Homo sapiens CERK, Ceramide kinase

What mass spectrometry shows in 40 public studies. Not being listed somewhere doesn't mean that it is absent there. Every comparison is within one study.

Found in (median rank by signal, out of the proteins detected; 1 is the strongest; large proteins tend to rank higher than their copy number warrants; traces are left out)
- lens: #210 of 880 (2 studies, 130 to 280)
- sperm: #2200 of 5000 (3 studies, 2000 to 3300)
- cerebellum: #2200 of 3700 (1 study)
- iPSC-derived cardiomyocytes: #3000 of 6000 (1 study)
- COR-L24 cells: #3800 of 8500 (1 study)
- MelJuSo cells: #3400 of 6700 (1 study)
- medulloblastoma: #3800 of 8200 (1 study)
- medulloblastoma tumor: #3800 of 8300 (1 study)
- Flp-In 293 cells: #3700 of 7700 (1 study)
- 1321N1 cells: #4900 of 11000 (1 study)
- induced neurons: #4400 of 7600 (1 study)
- Ewing sarcoma cells: #4300 of 7300 (1 study)
- HAP1 cells: #4800 of 7600 (1 study)
- HEK293 cells: #5300 of 8500 (2 studies, 5000 to 5500)
- SH-SY5Y cells: #5400 of 8600 (2 studies, 5400 to 5500)
- HEK293T cells: #5100 of 7600 (2 studies, 3800 to 6400)
- Mast97 cells: #5700 of 8700 (1 study)
- blood outgrowth endothelial cells: #5600 of 8300 (1 study)
- brain endothelial cells: #5900 of 8500 (1 study)
- MAST109 cells: #6000 of 8700 (1 study)
- SK-MEL-28 cells: #7000 of 11000 (1 study)

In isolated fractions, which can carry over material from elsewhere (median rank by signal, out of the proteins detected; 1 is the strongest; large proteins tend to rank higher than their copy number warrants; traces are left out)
- lens, urea-insoluble fraction: #27 of 400 (1 study)
- neuroblastoma xenograft, plasma membrane: #1400 of 4500 (1 study)

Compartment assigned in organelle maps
- endoplasmic reticulum, including peroxisome (UniProt gives cytoplasm and cell membrane): NCI-H322 cells
- plasma membrane: iNeurons

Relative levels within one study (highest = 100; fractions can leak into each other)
- COG-LL-317 cells 100, COG-LL-402h cells 70, COG-LL-319h cells 55, COG-LL-355h cells 54, down to COG-LL-356h cells 20
- fractions of HEK293T cells: microsomes 100, whole 32, SEC61b-positive ER membrane vesicles 16
- fractions of MDA-MB-231 cells: small extracellular vesicles 100, blebbisomes 50, motile vesicles 32, large extracellular vesicles 19

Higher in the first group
- primary human coronary artery endothelial cells cultured for 7 days; 1% O2 vs 20% O2 for 7 days: quantified only in 1% O2 (n=5)
- human Hap1 cells; chloroquine vs untreated: 2.8× (n=2)
- human Hap1 cells; chloroquine vs untreated, both DDI2 knockout: 3.5× (n=2)
- lysosomes purified from human HEK293T cells; LYSET knockout vs wild type: 6.8× (n=3)
- human HMC3 microglia cells; PLD3 knockout vs wild type: 1.5× (n=3)
- human HT-1080 fibrosarcoma cells; elesclomol with CuCl2 vs vehicle (DMSO): 1.7× (n=3)
- human HT-1080 fibrosarcoma cells; RSL3 vs vehicle (DMSO): 1.7× (n=3)
- human Huh7 hepatoma cells; 10 mM FAC vs untreated: 1.8× (n=4)
- human Huh7 hepatoma cells; 10 mM FAC with copper vs untreated: 1.7× (n=4)
- human iPSC-derived cells carrying doxycycline-inducible NGN2, cultured feeder-free; day 7 of neuronal induction vs undifferentiated iPSCs: 1.8× (n=3)
- human iPSC-derived cells carrying doxycycline-inducible NGN2, cultured feeder-free; day 14 of neuronal induction vs undifferentiated iPSCs: 2× (n=3)
- human K029A melanoma cells; pitavastatin (24 h) vs DMSO, in BRAF-inhibitor resistant cells: 1.4× (n=3)
- chronically BRAF-inhibitor adapted human K029A melanoma cells; pitavastatin (24 h) vs DMSO, in LacZ-expressing cells: 1.4× (n=3)
- human LX2 hepatic stellate cells; A-83-01 vs no inhibitor, both with TGFb: 3× (n=3)
- human OCI-Ly18 diffuse large B cell lymphoma cells; DOT1L inhibitor plus EZH2 inhibitor vs DMSO: 1.8× (n=4)
- human OCI-Ly8 diffuse large B cell lymphoma cells; DOT1L inhibitor plus EZH2 inhibitor vs DMSO: 1.5× (n=4)
- human SU-DHL-6 diffuse large B cell lymphoma cells; EZH2 inhibitor vs DMSO: 2.2× (n=4)
- human SU-DHL-6 diffuse large B cell lymphoma cells; DOT1L inhibitor plus EZH2 inhibitor vs DMSO: 2.4× (n=4)

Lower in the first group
- cultured human brain endothelial cells; interferon gamma vs untreated: 2.5× (n=3)
- extracellular vesicles from human HEK-293T cells; TSPAN2 overexpression vs CD63 overexpression: quantified only in CD63 (n=3)
- NP-40-insoluble fraction of human IMR90 lung fibroblasts; replicative senescent vs proliferative: 1.7× (n=4)
- NP-40-insoluble fraction of human IMR90 lung fibroblasts; replicative senescent vs proliferative, both ATP-supplemented: 2.1× (n=4)
- NP-40-soluble fraction of human IMR90 lung fibroblasts; replicative senescent vs proliferative: quantified only in Proliferative (n=4)
- NP-40-soluble fraction of human IMR90 lung fibroblasts; replicative senescent vs proliferative, both ATP-supplemented: quantified only in Proliferative ATP (n=4)
- total lysate of human IMR90 lung fibroblasts; replicative senescent vs proliferative: 1.7× (n=4)
- proliferative early-passage human IMR90 lung fibroblasts; Inflachromene (5 days) vs untreated: 2.7× (n=3)
- proliferative early-passage human IMR90 lung fibroblasts; DMAG-17 (3 days) vs untreated: 2.3× (n=3)
- proliferative early-passage human IMR90 lung fibroblasts; serum starvation (0.01% FBS, 1 day) vs complete medium: 1.5× (n=3)
- human K029A melanoma cells; chronic BRAF-inhibitor resistant vs parental, both DMSO-treated: 3.5× (n=3)
- human LX2 hepatic stellate cells; TGFb vs serum-free medium alone: 2.3× (n=3)
- human NCI-H1944 lung adenocarcinoma cells; IFN-γ (24 h) vs no IFN-γ, both with PTP4A1 siRNA: 2× (n=3)

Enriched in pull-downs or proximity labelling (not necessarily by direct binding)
- anti-FLAG pull-downs from human HEK293T cells transiently transfected with 3xFLAG-TMEM106B; wild-type FLAG-TMEM106B pull-down vs negative control: 3.3× (n=3)
- anti-FLAG pull-downs from human HEK293T cells transiently transfected with 3xFLAG-TMEM106B; FLAG-TMEM106B K3A/K14A pull-down vs negative control: 2.6× (n=3)

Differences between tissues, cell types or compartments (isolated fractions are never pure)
- human HEK293T cells expressing cleavable epitope-tagged REEP5; microsomes vs cell lysate: 3.5× higher (n=3)
- human HEK293T cells expressing cleavable epitope-tagged SEC61b; microsomes vs cell lysate: 3× higher (n=3)
- extracellular vesicles from human MDA-MB-231 breast cancer cells; MoVes vs small EVs: 2.9× lower (n=3)